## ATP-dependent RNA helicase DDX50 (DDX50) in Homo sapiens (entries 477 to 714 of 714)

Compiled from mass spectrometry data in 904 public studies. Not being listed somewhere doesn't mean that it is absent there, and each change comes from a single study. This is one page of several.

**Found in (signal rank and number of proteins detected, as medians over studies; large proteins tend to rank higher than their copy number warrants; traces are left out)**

KGN cells — rank 2700 of 4200 (2 studies, 2300 to 3100)
IGROV1 cells — rank 3000 of 5200 (1 study)
valve interstitial cells — rank 3600 of 7600 (1 study)
A549-ACE2 cells (Homo sapiens with Severe acute respiratory syndrome-related coronavirus) — rank 2900 of 4800 (1 study)
pleura — rank 3200 of 5500 (1 study)
stem cell-derived islets — rank 2900 of 4700 (1 study)
coronary artery smooth muscle cells — rank 2700 of 4000 (1 study)
liver metastasis — rank 3600 of 7000 (1 study)
pancreatic neuroendocrine neoplasm — rank 3600 of 7000 (1 study)
oral squamous cell carcinoma — rank 2900 of 4600 (1 study)
iPSC-derived dopaminergic neurons — rank 4000 of 8800 (1 study)
liver endothelial cells — rank 4000 of 8400 (1 study)
endothelial colony forming cells — rank 3900 of 8300 (1 study)
HBEC3-KT cells — rank 2900 of 4600 (1 study)
glioblastoma cells — rank 3700 of 7200 (3 studies, 2000 to 4800)
melanoma cells — rank 3800 of 7400 (1 study)
thoracic aorta — rank 3600 of 6800 (1 study)
LM3 cells — rank 3200 of 5300 (1 study)
cardiac endothelial cells — rank 4000 of 8400 (1 study)
skin — rank 3100 of 5000 (2 studies, 3000 to 3200)
limbal epithelial stem cells — rank 2800 of 4100 (1 study)
HCT-15 cells — rank 3200 of 5400 (1 study)
blood outgrowth endothelial cells — rank 4100 of 8300 (1 study)
skin-derived mast cells — rank 2900 of 4100 (1 study)
LGG275 astrocytoma cells — rank 3300 of 5300 (1 study)
iPSC-derived midbrain dopaminergic neurons — rank 3700 of 6800 (2 studies, 3600 to 3800)
HepAD38 cells — rank 3000 of 4400 (1 study)
BT40 cells — rank 3100 of 4600 (1 study)
head and neck squamous cell carcinoma tumor — rank 4300 of 9200 (1 study)
synovial membrane — rank 3800 of 7000 (1 study)
colon mucosa — rank 3200 of 4900 (1 study)
RPMI 8226 cells — rank 3200 of 4900 (1 study)
cervical squamous cell carcinoma cells — rank 3600 of 6300 (1 study)
dentate gyrus — rank 3200 of 4900 (1 study)
endothelial cells — rank 3000 of 4300 (1 study)
patient-derived tumoroids — rank 3800 of 6600 (1 study)
soleus muscle — rank 3600 of 5800 (1 study)
skin organoid epidermis — rank 4000 of 7100 (1 study)
HCCLM3 cells — rank 3600 of 5800 (1 study)
colorectal adenoma — rank 3400 of 5200 (2 studies, 3300 to 3600)
organotypic epidermis — rank 3900 of 6700 (1 study)
WM239A cells — rank 4000 of 7200 (1 study)
transplanted colon organoids — rank 3900 of 6700 (1 study)
bone marrow mesenchymal stromal cells — rank 3700 of 5800 (1 study)
aortic smooth muscle cells — rank 3500 of 5300 (1 study)
K029A cells — rank 4000 of 6600 (1 study)
adrenal gland — rank 4100 of 6900 (2 studies, 3000 to 5200)
jejunal enteroids — rank 4100 of 6700 (1 study)
liver — rank 4200 of 7000 (2 studies, 3800 to 4600)
brain organoids (Homo sapiens with Oropouche virus) — rank 3600 of 5200 (1 study)
2-cell embryo — rank 4000 of 6100 (1 study)
intestinal epithelial cell monolayers — rank 3800 of 5500 (1 study)
synovial fibroblasts — rank 4000 of 6000 (1 study)
prostate cancer organoids — rank 4400 of 7100 (1 study)
kidney tubulointerstitium — rank 4300 of 6800 (1 study)
kidney — rank 4200 of 6400 (1 study)
heart left ventricle — rank 4400 of 6800 (2 studies, 3700 to 5100)
cultured adipocytes — rank 4200 of 6000 (1 study)
mesangial cells — rank 4600 of 6800 (1 study)
microglia — rank 4700 of 7200 (1 study)
colon goblet cells — rank 4700 of 6800 (1 study)
prefrontal cortex — rank 5900 of 8500 (1 study)

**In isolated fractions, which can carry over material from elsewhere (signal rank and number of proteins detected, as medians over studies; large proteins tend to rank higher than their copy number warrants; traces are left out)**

HEK293T cells, microsomes — rank 230 of 6400 (1 study)
U2OS cells, chromatin — rank 250 of 3600 (2 studies)
U2OS cells, nucleus — rank 280 of 3100 (1 study)
fibroblasts, nucleus (Homo sapiens with Murine respirovirus) — rank 460 of 6600 (1 study)
RPE1 cells, chromatin — rank 410 of 4600 (1 study)
fibroblasts, nucleus — rank 500 of 6600 (1 study)
HEK293 cells, polysome fractions 11-20 — rank 310 of 2300 (1 study)
HEK293 cells, polysome fractions 9-10 — rank 370 of 2900 (1 study)
HAP1 cells, nucleus — rank 340 of 2400 (1 study)
HEK293 cells, chromatin — rank 470 of 4500 (1 study)
HEK293 cells, Sarkosyl-soluble fraction — rank 420 of 3300 (1 study)
H1299 cells, nuclear inclusions — rank 430 of 3300 (1 study)
Huh7 cells, nucleus — rank 500 of 4200 (1 study)
OVCAR-8 cells, cell surface — rank 310 of 1300 (1 study)
HEK293F cells, nucleus — rank 610 of 5100 (1 study)
HCT116 cells, nucleoli — rank 270 of 970 (1 study)
foreskin fibroblasts, nucleus — rank 580 of 4500 (1 study)
KBM-7 cells, chromatin — rank 520 of 3200 (1 study)
HEK293 cells, nucleoplasm — rank 630 of 3400 (1 study)
Jurkat cells, nucleus — rank 500 of 1900 (1 study)
IMR-90 cells, insoluble fraction — rank 980 of 7300 (1 study)
ARH-77 cells, cell surface — rank 610 of 2500 (1 study)
MDA-MB-231 cells, nucleus — rank 880 of 4600 (1 study)
engineered vascular tissue, ECM-enriched extract (guanidine) — rank 1200 of 7800 (1 study)
naive pluripotent stem cells, chromatin — rank 1000 of 5600 (1 study)
iPSC-derived cardiac fibroblast matrix, decellularized extracellular matrix — rank 1000 of 5700 (1 study)
glioblastoma cells, mitochondria-associated membranes — rank 1200 of 7500 (1 study)
SU-DHL-5 cells, chromatin — rank 970 of 3400 (1 study)
kidney organoids, extracellular matrix — rank 990 of 3500 (1 study)
HEK293T cells, extracellular vesicles — rank 1100 of 4200 (1 study)
HCT116 cells, nucleus — rank 1300 of 4700 (1 study)

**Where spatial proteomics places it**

nucleus — U2OS cells, NCI-H1568 cells, NCI-H1975 cells, NCI-H2009 cells, NCI-H727 cells, Flp-In 293 cells, SGBS preadipocytes, THP-1 cells, iNeurons, HCT116 cells, CFBE41o- cells
nucleolus — HEK293 cells, U2OS cells

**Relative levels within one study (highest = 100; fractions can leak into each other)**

T47D cells 100, CAL-51 cells 93, HCC38 cells 87, MDA-MB-157 cells 72, down to HCC1419 cells 50
liver sinusoidal endothelial cells 100, hepatic stellate cells 64, Kupffer cells 56, hepatocytes 9
Kasumi-1 cells 100, MM1 cells 82, KG-1 cells 77, NB4 cells 72, down to U-937 cells 30
RPMI-7951 cells 100, A375 cells 70, SH-4 cells 59, SK-MEL-1 cells 42, down to SK-MEL-3 cells 23
induced pluripotent stem cells 100, iPSC-derived endothelial cells 31, HUVEC 18
Jurkat cells 100, HEK293T cells 82, SK-N-AS cells 69, CAL-33 cells 46
HEK293T cells 100, U2OS cells 96, RPE1 cells 91, HCT116 cells 44
HLE cells 100, HLF cells 99, HuH-6 cells 88, PH5CH hepatocytes 82, down to Hep3B cells 45
PANC-1 cells 100, Panc 10.05 cells 54, AsPC-1 cells 38, MIA PaCa-2 cells 34, down to SW1990 cells 19
HLE cells 100, HLF cells 98, PH5CH-LTm cells 90, Huh-6 cells 88, down to Hep3B cells 45
OVSAHO cells 100, ES-2 cells 81, A2780 cells 72, NIH:OVCAR-3 cells 70, down to KURAMOCHI cells 15
fractions of neural stem cells: nucleus 100, whole 38, cytosol 34
fractions of HEK293T cells: microsomes 100, whole 33, REEP5-positive ER membrane vesicles 33
fractions of HEK293T cells: microsomes 100, SEC61b-positive ER membrane vesicles 31, whole 30

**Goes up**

primary B cells isolated from human peripheral blood and cultured; EBV infection (2 days) vs uninfected: 1.4x (n=3)
primary B cells isolated from human peripheral blood and cultured; EBV infection (4 days) vs uninfected: 1.6x (n=3)
primary B cells isolated from human peripheral blood and cultured; EBV infection (7 days) vs uninfected: 1.5x (n=3)
primary B cells isolated from human peripheral blood and cultured; EBV infection (14 days) vs uninfected: 1.4x (n=3)
primary B cells isolated from human peripheral blood and cultured; EBV infection (28 days) vs uninfected: 1.4x (n=3)
sorted CD14++CD16- classical blood monocytes of adults; ARDS vs healthy control: 6.1x (n=4)
surgically resected breast tissue from patients with triple-negative breast cancer; triple-negative breast tumor vs matched adjacent non-tumor tissue: 1.8x (n=9)
human BT-549 breast cancer cells vs human MCF-10A breast epithelial cells; BT-549 triple-negative breast cancer cells vs non-tumorigenic MCF-10A cells: 1.8x (n=9)
laser-microdissected epithelial cells from human fallopian tube lesions and high-grade serous carcinoma; invasive carcinoma vs FOXJ1-negative epithelium: 2.1x (n=6)
human HEK293T cells; cPDS vs untreated: 1.6x (n=5)
polysomes isolated from human Huh7 cells; poliovirus (3 h) vs mock: 2.3x (n=3)
polysomes isolated from human Huh7 cells; poliovirus (4 h) vs mock: 2.6x (n=3)
human induced pluripotent stem cells 201B7 vs human dermal fibroblasts HDF1388 in culture; iPSC 201B7 vs parental dermal fibroblasts: 2.9x (n=3)
laser-microdissected inner epidermis (excluding stratum corneum) of human skin biopsies; lesional psoriasis skin vs healthy control skin: 1.7x (n=8)
iPSC-derived kidney organoids at day 25 of differentiation; hypoxia (1% O2, 48 h) then 5-day normoxic recovery vs normoxia at day 25: 1.8x (n=4)
liver tissue from patients with hepatocellular carcinoma; hepatocellular carcinoma tumor vs adjacent non-tumor tissue: 2.5x (n=124)
formalin-fixed paraffin-embedded liver tissue from patients with hepatocellular carcinoma; lymphocyte-rich hepatocellular carcinoma vs adjacent normal tissue: 2.2x (n=13)
human MCF-7 breast cancer cells; 3T3-L1A-derived extracellular vesicles (2 µg/ml, 48 h) vs untreated: 1.6x (n=9)
human SW620 colorectal adenocarcinoma cells vs human SW480 colorectal adenocarcinoma cells; SW620 vs SW480 cells: 1.5x (n=3)
in vitro stimulated primary human T cells; chronic vs acute stimulation at day 8: 2.6x (n=3)

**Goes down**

human A1847 ovarian cancer cells; thalidomide-degrader-resistant vs parental: 1.7x (n=4)
human A549 lung adenocarcinoma cells; bleomycin (60 ug/mL, 72 h) vs DMSO control: 1.5x (n=5)
human ASC/TERT1 adipose-derived mesenchymal stem cells carrying an empty vector; osteogenic induction for 14 days vs growth medium (day 0), mock control cells: 1.7x (n=3)
human ASC/TERT1 adipose-derived mesenchymal stem cells carrying a control shRNA vector; osteogenic induction for 14 days vs growth medium (day 0), control shRNA cells: 1.7x (n=3)
engineered cardiac microtissues from human embryonic stem cell-derived cardiomyocytes and fibroblasts; hESC-macrophage engraftment vs no macrophages, day 3: 1.6x (n=7)
chronically stimulated human primary CD8+ T cells expanded in culture; TWS119 (7 µmol/L) vs DMSO: 4.5x (n=3)
human cerebral organoids derived from stem cells; day 120 vs day 0 of differentiation: 1.3x (n=4)
differentiated epithelial cells of human colon organoids grown in vitro vs stem cells of human colon organoids grown in vitro; differentiated cells vs stem cells: 1.5x (n=3)
primary human coronary artery endothelial cells cultured for 7 days; 1% O2 vs 20% O2 for 7 days: 1.7x (n=5)
10-week cortical organoids differentiated from human induced pluripotent stem cells vs human induced pluripotent stem cells (UCLiOO017-A-1 line); cortical organoids (IDMA medium) vs undifferentiated iPSCs: 3.2x (n=3)
10-week cortical organoids differentiated from human induced pluripotent stem cells vs human induced pluripotent stem cells (UCLiOO017-A-1 line); cortical organoids (BrainPhys medium) vs undifferentiated iPSCs: 7x (n=3)
cultured human cells; FBL knockdown vs scrambled control, 96 h: 1.5x (n=3)
human neural stem cells differentiated in culture for 14 days vs human neural stem cells in culture; 14 days of differentiation (PBS) vs undifferentiated: 1.9x (n=3)
human neocortex-derived neuroepithelial stem cell cultures; 120 days of differentiation vs undifferentiated stem cells: 1.7x (n=2)
FACS-sorted erythroid cells from in vitro differentiation of human CD34+ hematopoietic stem and progenitor cells; orthochromatic stage vs polychromatophilic stage: 1.6x (n=4)
human HEK293T cells; cysteine-free medium vs complete medium (24 h): 1.7x (n=4)
human HEK293T cells; MLN4924 vs DMSO in cysteine-free medium: 1.5x (n=4)
CD34-positive hematopoietic stem cells from mobilized peripheral blood of healthy donors, expanded in vitro; 14 days on 3D PDMS scaffolds vs day 0: 1.5x (n=4)
human induced pluripotent stem cells undergoing hepatogenic differentiation; day 12 of hepatogenic differentiation vs day 0 undifferentiated: 2.8x (n=4)
human HepG2 cells; simvastatin (25 µM, 48 h) vs vehicle control: 2.3x (n=3, technical repeats)
human HT-1080 fibrosarcoma cells; miR-940 overexpression vs control pre-miR transfection: 1.5x (n=4)
human HT-1080 fibrosarcoma cells; elesclomol with CuCl2 vs vehicle (DMSO): 1.4x (n=3)
human hTERT RPE-1 retinal pigment epithelial cells; ionizing radiation-induced senescence vs proliferating cells: 2.1x (n=4)
human Huh7.5 hepatoma cells transduced with lentivirus; Zika virus infection vs mock, in empty-vector control cells: 1.8x (n=4)
proliferative early-passage human IMR90 lung fibroblasts; serum starvation (0.01% FBS, 1 day) vs complete medium: 1.6x (n=3)
induced hepatocytes differentiated from human iPSCs in culture vs human induced pluripotent stem cells; induced hepatocytes vs iPSCs, both control: 1.8x (n=5)
H9 human embryonic stem cells differentiating into induced neurons by NGN2 induction; day 8 vs day 0 of neuronal differentiation: 1.5x (n=2)
H9 human embryonic stem cells differentiating into induced neurons by NGN2 induction; day 10 vs day 0 of neuronal differentiation: 1.6x (n=2)
H9 human embryonic stem cells differentiating into induced neurons by NGN2 induction; day 12 vs day 0 of neuronal differentiation: 1.6x (n=2)
human iPSC-derived cells carrying doxycycline-inducible NGN2, cultured feeder-free; day 7 of neuronal induction vs undifferentiated iPSCs: 2.4x (n=3)
human iPSC-derived cells carrying doxycycline-inducible NGN2, cultured feeder-free; day 14 of neuronal induction vs undifferentiated iPSCs: 1.9x (n=3)
human iPSC-derived endothelial cells vs human induced pluripotent stem cells; iPSC-derived endothelial cells (day 21) vs undifferentiated iPSCs: 3.2x (n=3)
human induced pluripotent stem cells differentiated into keratinocytes in culture; day 17 of differentiation vs day 0: 1.6x (n=5)
human KOLF2.1J iPSCs differentiated into neurons in culture; day 7 of neuronal differentiation vs undifferentiated iPSCs: 2.9x (n=5)
human KOLF2.1J iPSCs differentiated into neurons in culture; day 10 of neuronal differentiation vs undifferentiated iPSCs: 4.6x (n=5)
human KOLF2.1J iPSCs differentiated into neurons in culture; day 14 of neuronal differentiation vs undifferentiated iPSCs: 5x (n=5)
human KOLF2.1J iPSCs differentiated into neurons in culture; day 21 of neuronal differentiation vs undifferentiated iPSCs: 5.2x (n=5)
human KOLF2.1J iPSCs differentiated into neurons in culture; day 28 of neuronal differentiation vs undifferentiated iPSCs: 5.6x (n=5)
human Ff-I01 iPSCs differentiated into hepatocyte-like cells in 2D culture; day 17 of differentiation vs day 0 iPSCs: 1.8x (n=2)
human Ff-I01 iPSCs differentiated into hepatocyte-like cells in 2D culture; day 21 of differentiation vs day 0 iPSCs: 2.1x (n=3)
human jejunal enteroids derived from adult stem cells; basal-out suspension culture vs Matrigel culture, both in differentiation medium for 6 days: 2x (n=4)
human jejunal enteroids derived from adult stem cells; apical-out suspension culture vs Matrigel culture, both in differentiation medium for 6 days: 6.6x (n=4)
NP-40-soluble proteins of human K562 cells; heat shock (0 h recovery) vs mock shock: 1.9x (n=3)
NP-40-soluble proteins of human K562 cells; heat shock (1 h recovery) vs mock shock: 1.8x (n=3)
NP-40-soluble proteins of human K562 cells; heat shock (2 h recovery) vs mock shock: 1.9x (n=3)
NP-40-soluble proteins of human K562 cells; heat shock (3 h recovery) vs mock shock: 1.6x (n=3)
fresh-frozen tumour tissue from patients with liver or bile duct cancers; hepatocellular carcinoma vs intrahepatic cholangiocarcinoma on normal liver: 7.7x (n=6)
human LNCaP prostate cancer cells vs human RWPE-1 benign prostate epithelial cells; LNCaP prostate cancer cells vs benign RWPE-1 cells, both in MEM: 1.6x (n=3)
human LNCaP cells grown in charcoal-stripped serum medium; 10 nM R1881 vs ethanol vehicle: 2x (n=3)
human LUHMES cells differentiated towards neurons in culture; day 15 of differentiation vs day 0, wild type: 2.6x (n=3)
human MCF7 breast cancer cells; STARD7 shRNA knockdown vs control shRNA: 1.5x (n=3)
human MDA-MB-231 breast cancer cells; palbociclib (7 days) vs DMSO, in serum-containing medium: 2.1x (n=2)
human MDA-MB-231 breast cancer cells; palbociclib (7 days) vs DMSO, serum-free medium for the last 24 h: 1.9x (n=3)
human MDA-MB-231 triple-negative breast cancer cells; TR-57 (150 nM, 48 h) vs DMSO vehicle: 1.5x (n=11)
human MDA-MB-231 triple-negative breast cancer cells; radioresistant vs parental (radiosensitive): 2.5x (n=3)
primary human myotubes differentiated in culture from skeletal muscle myoblasts in serum-free medium; day 10 vs day 1 of differentiation, with IGF1: 2.9x (n=4)
human high-grade serous ovarian cancer cells; BCL2 inhibitor (72 h) vs DMSO: 1.7x (n=3)
human high-grade serous ovarian cancer cells; MEK inhibitor (72 h) vs DMSO: 1.6x (n=3)
human PANC-1 pancreatic cancer cells; RMC-7977 (168 h) vs DMSO: 1.5x (n=3)
pancreatic cells differentiated in vitro from human embryonic stem cell line HUES8; day 59 duct-like organoids vs day 13 pancreatic progenitors: 1.6x (n=3)
human PaTu-8902 pancreatic cancer cells; 5 uM brequinar (7 days) vs DMSO: 1.7x (n=3)
human PC3 prostate cancer cells vs human RWPE-1 benign prostate epithelial cells; PC3 prostate cancer cells vs benign RWPE-1 cells, both in MEM: 1.9x (n=3)
human ReNcell neural stem cells differentiated into neurons; day 3 vs day 0 of neuronal induction, 2D culture: 1.5x (n=2)
human ReNcell neural stem cells differentiated into neurons; day 8 vs day 0 of neuronal induction, 2D culture: 1.9x (n=2)
human ReNcell neural stem cells differentiated into neurons; day 18 vs day 0 of neuronal induction, 2D culture: 1.6x (n=2)
human ReNcell neural stem cells differentiated into neurons; day 3 vs day 0 of neuronal induction, 3D culture: 1.6x (n=2)
human ReNcell neural stem cells differentiated into neurons; day 18 vs day 0 of neuronal induction, 3D culture: 1.5x (n=2)
DNA-cross-linked proteins purified (PxP) from human RPE1 cells; 6 h recovery vs no recovery after 1.75 mM formaldehyde, wild type: 4.6x (n=3)
human SH-SY5Y neuroblastoma cells; retinoic acid (7 days) vs vehicle: 2x (n=3)
human SH-SY5Y neuroblastoma cells; retinoic acid in 3% FBS for 6 days vs undifferentiated: 1.5x (n=3)
human SH-SY5Y neuroblastoma cells; retinoic acid then retinoic acid plus TPA in 3% FBS for 6 days vs undifferentiated: 2.1x (n=3)
human SH-SY5Y neuroblastoma cells; differentiation for 10 days vs undifferentiated, wild type: 1.7x (n=3)
intact dorsal forebrain-enriched telencephalic organoids grown from human H9 embryonic stem cells; day 60 vs day 40: 1.4x (n=3)
PMA-differentiated human THP-1 macrophages vs human THP-1 cells; PMA-differentiated M0 macrophages vs undifferentiated THP-1 monocytes: 2.2x (n=3)
human WI-38 fibroblast cells; aging vs control: 1.9x

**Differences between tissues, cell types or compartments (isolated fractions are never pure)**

Homo sapiens CD4+ T cells; nucleus vs cytosol, resting cells: 6x higher (n=3)
Homo sapiens cultured cells; nucleus vs cytoplasm in mock-infected cells: 97x higher (n=4)
Homo sapiens; fibroblasts vs iPSCs: 1.4x lower (n=3)
Homo sapiens foreskin fibroblasts; nuclear vs cytoplasmic fraction, mock-infected: 19x higher (n=3)
Homo sapiens HEK293F cells; nuclear fraction vs cytoplasmic fraction: 11x higher (n=4)
human HEK293T cells expressing cleavable epitope-tagged REEP5; microsomes vs cell lysate: 2.9x higher (n=3)
human HEK293T cells expressing cleavable epitope-tagged SEC61b; microsomes vs cell lysate: 3.3x higher (n=3)
Homo sapiens; hepatic stellate cells vs hepatocytes: 6.2x higher (n=3)
Homo sapiens; HepG2 cells vs PH5CH hepatocytes: 1.7x lower (n=3)
Homo sapiens; HUVECs vs iPSCs: 5.4x lower (n=3)
Homo sapiens; KURAMOCHI vs OVSAHO cells: 4.8x lower (n=6)
Homo sapiens; KURAMOCHI vs NIHOVCAR3 cells: 3.5x lower (n=6)
Homo sapiens; KURAMOCHI vs CAOV3 cells: 1.7x lower (n=6)
sorted cells of the IDH1-mutant astrocytoma-derived line LGG275 after growth factor withdrawal; CD44-negative GLAST-negative oligodendrocyte-like cells vs CD44-positive GLAST-positive astrocyte-like cells: 1.8x higher (n=3)
Homo sapiens; liver sinusoidal endothelial cells vs hepatocytes: 8x higher (n=3)
Homo sapiens; MCF-7 vs HEK293 cells: 2.3x lower (n=3)
human neural stem cells; nucleus vs whole cell input: 2.5x higher (n=4)
human neural stem cells; nucleus vs cytosol: 2.9x higher (n=4)
Homo sapiens; hSYN1::dTomato+ neurons vs SOX2::EGFP+ progenitors at day 40: 1.7x lower (n=3)
Homo sapiens; hSYN1::dTomato+ neurons vs SOX2::EGFP+ progenitors at day 60: 1.8x lower (n=3)

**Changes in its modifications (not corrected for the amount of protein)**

S113 phosphorylation (Q9BQ39): human OVCAR5 ovarian cancer cells; cisplatin for 24 h vs untreated, V5 control cells: 2.8x lower (n=4)
S113 phosphorylation (Q9BQ39): human OVCAR5 ovarian cancer cells; cisplatin for 24 h vs untreated, V5-CT45 cells: 3.5x lower (n=4)
S113 phosphorylation (Q9BQ39): human skin-derived mast cells cultured from skin; SCF (8 min) vs untreated: 3.2x higher (n=3)
S113 phosphorylation (Q9BQ39): human skin-derived mast cells cultured from foreskin tissue; SCF (8 min) vs untreated: 3.2x higher (n=3)
S117 phosphorylation (Q9BQ39): human PANC-1 pancreatic carcinoma cells; vvDD-IL2 vaccinia virus infection vs mock: 1.8x lower (n=4)
S117 phosphorylation (Q9BQ39): human pancreatic ductal adenocarcinoma cells; copanlisib plus subasumstat (24 h) vs vehicle control (24 h): 3.8x lower (n=3)
S41 phosphorylation (Q9BQ39): human NCI-H358 lung cancer cells; MRTX1257 (24 h) vs DMSO: 1.4x lower (n=4)
S41 phosphorylation (Q9BQ39): human SW837 colorectal cancer cells; MRTX1257 (72 h) vs DMSO: 1.6x lower (n=4)
S463 phosphorylation (Q9BQ39): human BT-474 cells; 10% serum (10 min) vs untreated: 2.4x higher (n=4)
S464 phosphorylation (Q9BQ39): human SU-DHL-4 cells; additional 10% serum (10 min) vs untreated: 44x higher (n=4)
S613 phosphorylation (Q9BQ39): human retinal pigment epithelial cells; USP7 inhibitor (2 h) vs untreated: 2.3x higher (n=3)
S613 phosphorylation (Q9BQ39): human retinal pigment epithelial cells; USP7 inhibitor (4 h) vs untreated: 2x higher (n=2)
S82 phosphorylation (Q9BQ39): human PANC-1 pancreatic carcinoma cells; vvDD-IL2 vaccinia virus infection vs mock: 1.4x lower (n=4)
S82 phosphorylation (Q9BQ39): human SW-480 colorectal adenocarcinoma cells; LB-100 (4 µM, 12 h) vs untreated: 1.9x higher (n=4)